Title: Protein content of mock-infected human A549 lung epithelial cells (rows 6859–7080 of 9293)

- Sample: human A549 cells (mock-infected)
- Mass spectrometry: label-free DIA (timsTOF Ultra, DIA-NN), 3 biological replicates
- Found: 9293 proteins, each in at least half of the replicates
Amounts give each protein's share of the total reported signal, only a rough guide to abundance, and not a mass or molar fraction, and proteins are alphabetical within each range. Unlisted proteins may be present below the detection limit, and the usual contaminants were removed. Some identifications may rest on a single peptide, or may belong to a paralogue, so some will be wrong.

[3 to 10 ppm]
ABCA1 (Phospholipid-transporting ATPase ABCA1); ABCD1 (ATP-binding cassette sub-family D member 1); ABRACL (Costars family protein ABRACL); ACTR8 (Actin-related protein 8); ADAT3 (Probable inactive tRNA-specific adenosine deaminase-like protein 3); AKIRIN2 (Akirin-2); AKTIP (AKT-interacting protein); AMMECR1L (AMMECR1-like protein); ANAPC15 (Anaphase-promoting complex subunit 15); ANKRD22 (Ankyrin repeat domain-containing protein 22); ANTKMT (Adenine nucleotide translocase lysine N-methyltransferase); APBB1 (Amyloid beta precursor protein binding family B member 1); APOE (Apolipoprotein E); ARHGAP39 (Rho GTPase-activating protein 39); ARHGEF10L (Rho guanine nucleotide exchange factor 10-like protein); ASB6 (Ankyrin repeat and SOCS box protein 6); ASH1L (Histone-lysine N-methyltransferase ASH1L); AURKB (Aurora kinase B); AZI2 (5-azacytidine-induced protein 2); B3GALT6 (Beta-1,3-galactosyltransferase 6); B3GNTL1 (Queuosine-tRNA galactosyltransferase); B4GALNT1 (Beta-1,4 N-acetylgalactosaminyltransferase 1); B4GALT7 (Beta-1,4-galactosyltransferase 7); BBLN (Bublin coiled-coil protein); BBS2 (BBSome complex member BBS2); BCL2L12 (Bcl-2-like protein 12); BCL9 (B-cell CLL/lymphoma 9 protein); BDH1 (D-beta-hydroxybutyrate dehydrogenase, mitochondrial); BOLA1 (BolA-like protein 1); BSDC1 (BSD domain-containing protein 1).
C7orf25 (UPF0415 protein C7orf25); C9orf40 (Uncharacterized protein C9orf40); CABIN1 (Calcineurin-binding protein cabin-1); CAMKK2 (Calcium/calmodulin-dependent protein kinase kinase 2); CCDC106 (Coiled-coil domain-containing protein 106); CCDC71 (Coiled-coil domain-containing protein 71); CCDC71L (Coiled-coil domain-containing protein 71L); CCSER2 (Serine-rich coiled-coil domain-containing protein 2); CD320 (CD320 antigen); CDC42EP3 (Cdc42 effector protein 3); CDC45 (Cell division control protein 45 homolog); CDK11A (Cyclin-dependent kinase 11A); CEACAM1 (Cell adhesion molecule CEACAM1); CELSR1 (Cadherin EGF LAG seven-pass G-type receptor 1); CENPP (Centromere protein P); CENPQ (Centromere protein Q); CEP135 (Centrosomal protein of 135 kDa); CEP43 (Centrosomal protein 43); CLDN2 (Claudin-2); CLOCK (Circadian locomoter output cycles protein kaput); CLUAP1 (Clusterin-associated protein 1); CNTLN (Centlein); CORO2A (Coronin-2A); CPNE4 (Copine-4); CRIM1 (Cysteine-rich motor neuron 1 protein); CUL9 (Cullin-9); CWF19L2 (CWF19-like protein 2); DAAM1 (Disheveled-associated activator of morphogenesis 1); DALRD3 (DALR anticodon-binding domain-containing protein 3); DAXX (Death domain-associated protein 6).
DCLK2 (Serine/threonine-protein kinase DCLK2); DPY19L3 (Protein C-mannosyl-transferase DPY19L3); DUSP1 (Dual specificity protein phosphatase 1); DYNC2I1 (Cytoplasmic dynein 2 intermediate chain 1); E2F6 (Transcription factor E2F6); EEIG1 (Early estrogen-induced gene 1 protein); EPCAM (Epithelial cell adhesion molecule); EPN3 (Epsin-3); ERCC6 (Chimeric ERCC6-PGBD3 protein); ESPL1 (Separin); EXTL2 (Exostosin-like 2); EYA4 (Protein phosphatase EYA4); EZH2 (Histone-lysine N-methyltransferase EZH2); FBXL6 (F-box/LRR-repeat protein 6); FBXO41 (F-box only protein 41); FGFR1OP2 (FGFR1 oncogene partner 2); FGGY (FGGY carbohydrate kinase domain-containing protein); FHIT (Bis(5'-adenosyl)-triphosphatase); FKBPL (FK506-binding protein-like); FOXM1 (Forkhead box protein M1); FOXP1 (Forkhead box protein P1); FOXP4 (Forkhead box protein P4); FZD6 (Frizzled-6); GALNT5 (Polypeptide N-acetylgalactosaminyltransferase 5); GID4 (Glucose-induced degradation protein 4 homolog); GON4L (GON-4-like protein); GPR37 (Prosaposin receptor GPR37); GYG2 (Glycogenin-2); GZF1 (GDNF-inducible zinc finger protein 1); HDHD2 (Haloacid dehalogenase-like hydrolase domain-containing protein 2).
HSPB6 (Heat shock protein beta-6); IFIH1 (Interferon-induced helicase C domain-containing protein 1); IFT52 (Intraflagellar transport protein 52 homolog); IFT80 (Intraflagellar transport protein 80 homolog); INCENP (Inner centromere protein); ING3 (Inhibitor of growth protein 3); INPP5E (Phosphatidylinositol polyphosphate 5-phosphatase type IV); IPP (Actin-binding protein IPP); JMJD1C (Probable JmjC domain-containing histone demethylation protein 2C); KCNN4 (Intermediate conductance calcium-activated potassium channel protein 4); KCTD1 (BTB/POZ domain-containing protein KCTD1); KRIT1 (Krev interaction trapped protein 1); L3MBTL2 (Lethal(3)malignant brain tumor-like protein 2); L3MBTL3 (Lethal(3)malignant brain tumor-like protein 3); LAMB2 (Laminin subunit beta-2); LARP6 (La-related protein 6); LRP5 (Low-density lipoprotein receptor-related protein 5); LRRC14 (Leucine-rich repeat-containing protein 14); LSAMP (Limbic system-associated membrane protein); MANSC1 (MANSC domain-containing protein 1); MBIP (MAP3K12-binding inhibitory protein 1); MCEE (Methylmalonyl-CoA epimerase, mitochondrial); MGAT5B (Alpha-1,6-mannosylglycoprotein 6-beta-N-acetylglucosaminyltransferase B); MIGA2 (Mitoguardin 2); MLLT10 (Protein AF-10); MMD (Monocyte to macrophage differentiation factor); MND1 (Meiotic nuclear division protein 1 homolog); MPND (MPN domain-containing protein); MSANTD4 (Myb/SANT-like DNA-binding domain-containing protein 4); MSL2 (E3 ubiquitin-protein ligase MSL2).
MST1R (Macrophage-stimulating protein receptor); MTF2 (Metal-response element-binding transcription factor 2); MYL9 (Myosin regulatory light polypeptide 9); MYRF (Myelin regulatory factor); NCKIPSD (NCK-interacting protein with SH3 domain); NCOA6 (Nuclear receptor coactivator 6); NEK1 (Serine/threonine-protein kinase Nek1); NEK4 (Serine/threonine-protein kinase Nek4); NISCH (Nischarin); NUDT11 (Diphosphoinositol polyphosphate phosphohydrolase 3-beta); NUDT6 (Nucleoside diphosphate-linked moiety X motif 6); OBI1 (ORC ubiquitin ligase 1); ORC1 (Origin recognition complex subunit 1); OSBPL5 (Oxysterol-binding protein-related protein 5); P3H3 (Prolyl 3-hydroxylase 3); PALM3 (Paralemmin-3); PAPOLG (Poly(A) polymerase gamma); PARP16 (Protein mono-ADP-ribosyltransferase PARP16); PCDHA4 (Protocadherin alpha-4); PCNT (Pericentrin); PDE5A (cGMP-specific 3',5'-cyclic phosphodiesterase); PGS1 (CDP-diacylglycerol--glycerol-3-phosphate 3-phosphatidyltransferase, mitochondrial); PHACTR2 (Phosphatase and actin regulator 2); PHF19 (PHD finger protein 19); PHF21A (PHD finger protein 21A); PIAS4 (E3 SUMO-protein ligase PIAS4); PLCL2 (Inactive phospholipase C-like protein 2); PLEKHA1 (Pleckstrin homology domain-containing family A member 1); POMGNT1 (Protein O-linked-mannose beta-1,2-N-acetylglucosaminyltransferase 1); PRKAB2 (5'-AMP-activated protein kinase subunit beta-2).
PRPF40B (Pre-mRNA-processing factor 40 homolog B); RAB28 (Ras-related protein Rab-28); RASSF10 (Ras association domain-containing protein 10); RBFA (Putative ribosome-binding factor A, mitochondrial); RHPN1 (Rhophilin-1); RLIM (E3 ubiquitin-protein ligase RLIM); RMND5A (E3 ubiquitin-protein transferase RMND5A); RND3 (Rho-related GTP-binding protein RhoE); RPS6KA4 (Ribosomal protein S6 kinase alpha-4); RTTN (Rotatin); RUFY3 (Protein RUFY3); SDC1 (Syndecan-1); SEMA4B (Semaphorin-4B); SESN1 (Sestrin-1); SFR1 (Swi5-dependent recombination DNA repair protein 1 homolog); SHROOM3 (Protein Shroom3); SLC25A44 (Solute carrier family 25 member 44); SLC35C1 (GDP-fucose transporter 1); SLC7A1 (High affinity cationic amino acid transporter 1); SNAP25 (Synaptosomal-associated protein 25); SNAPC4 (snRNA-activating protein complex subunit 4); SORBS1 (Sorbin and SH3 domain-containing protein 1); SPPL2A (Signal peptide peptidase-like 2A); STARD7 (StAR-related lipid transfer protein 7, mitochondrial); STIM2 (Stromal interaction molecule 2); STN1 (CST complex subunit STN1); STRIP2 (Striatin-interacting protein 2); STXBP6 (Syntaxin-binding protein 6); SYNC (Syncoilin); SYTL5 (Synaptotagmin-like protein 5).
TANK (TRAF family member-associated NF-kappa-B activator); TBX3 (T-box transcription factor TBX3); TECPR2 (Tectonin beta-propeller repeat-containing protein 2); TGFBRAP1 (Transforming growth factor-beta receptor-associated protein 1); TICRR (Treslin); TLR3 (Toll-like receptor 3); TM4SF18 (Transmembrane 4 L6 family member 18); TMEM101 (Transmembrane protein 101); TMEM120A (Transmembrane protein 120A); TMEM120B (Transmembrane protein 120B); TMEM126B (Complex I assembly factor TMEM126B, mitochondrial); TOP3A (DNA topoisomerase 3-alpha); TRAM2 (Translocating chain-associated membrane protein 2); TRAPPC2/TRAPPC2B (Trafficking protein particle complex subunit 2); TRIM22 (E3 ubiquitin-protein ligase TRIM22); TRIM41 (E3 ubiquitin-protein ligase TRIM41); TUT1 (Speckle targeted PIP5K1A-regulated poly(A) polymerase); TYMP (Thymidine phosphorylase); UCK1 (Uridine-cytidine kinase 1); ULK3 (Serine/threonine-protein kinase ULK3); WDR59 (GATOR2 complex protein WDR59); WDR76 (WD repeat-containing protein 76); WDSUB1 (WD repeat, SAM and U-box domain-containing protein 1); WEE1 (Wee1-like protein kinase); WWP1 (NEDD4-like E3 ubiquitin-protein ligase WWP1); YAE1 (Protein YAE1 homolog); YIPF1 (Protein YIPF1); ZBTB1 (Zinc finger and BTB domain-containing protein 1); ZFPL1 (Zinc finger protein-like 1); ZIC2 (Zinc finger protein ZIC 2).
ZNF136 (Zinc finger protein 136); ZNF337 (Zinc finger protein 337); ZNF503 (Zinc finger protein 503); ZNF507 (Zinc finger protein 507); ZNF512B (Zinc finger protein 512B); ZNF518A (Zinc finger protein 518A); ZNF581 (Zinc finger protein 581); ZNF730 (Putative zinc finger protein 730); ZNF770 (Zinc finger protein 770); ZNF827 (Zinc finger protein 827); ZNF845 (Zinc finger protein 845); ZSWIM8 (Zinc finger SWIM domain-containing protein 8).